== SSR1, Translocon-associated protein subunit alpha in Sus scrofa [A0A5G2QP96] ==

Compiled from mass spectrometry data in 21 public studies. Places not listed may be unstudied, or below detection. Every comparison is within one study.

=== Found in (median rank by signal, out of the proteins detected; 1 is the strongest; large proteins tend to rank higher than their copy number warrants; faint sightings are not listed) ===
- pancreas [#79 of 6900 (1 study)]
- liver [#240 of 5600 (1 study)]
- stomach fundus [#180 of 2400 (1 study)]
- pancreatic ductal organoids [#400 of 8300 (1 study)]
- jejunum [#430 of 3500 (1 study)]
- lung [#780 of 6100 (1 study)]
- articular cartilage [#230 of 520 (1 study)]
- lung [#740 of 4600 (1 study)]
- IPEC-J2 cells (Sus scrofa with Salmonella enterica) [#570 of 2100 (1 study)]
- IPEC-J2 cells [#580 of 2000 (1 study)]
- proximal colon [#760 of 3500 (1 study)]
- distal colon [#820 of 3200 (1 study)]
- ileum [#930 of 3300 (1 study)]
- peripheral blood mononuclear cells [#970 of 2800 (1 study)]
- cecum [#1100 of 3500 (1 study)]
- anterior pituitary cells [#1600 of 6400 (1 study)]
- longissimus dorsi muscle [#1500 of 5100 (1 study)]
- stomach pylorus [#1200 of 3000 (1 study)]
- airway leukocytes [#1400 of 2400 (1 study)]
- endometrium [#2000 of 5100 (1 study)]
- granulosa cells [#2000 of 3700 (2 studies, 1900 to 2200)]
- kidney [#2000 of 3300 (1 study)]
- lung upper lobe [#1900 of 2900 (1 study)]
- lung lower lobe [#2000 of 3200 (1 study)]
- left atrium [#2900 of 5200 (1 study)]
- right ventricle [#2900 of 5000 (1 study)]
- right atrium [#3100 of 5200 (1 study)]
- caudate nucleus [#3300 of 5100 (1 study)]

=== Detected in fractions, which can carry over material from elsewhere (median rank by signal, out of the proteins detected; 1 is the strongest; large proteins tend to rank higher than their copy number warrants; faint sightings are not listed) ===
- liver, microsomes [#450 of 1800 (1 study)]
- gastric parietal cells, stimulation-associated vesicles [#530 of 2400 (1 study)]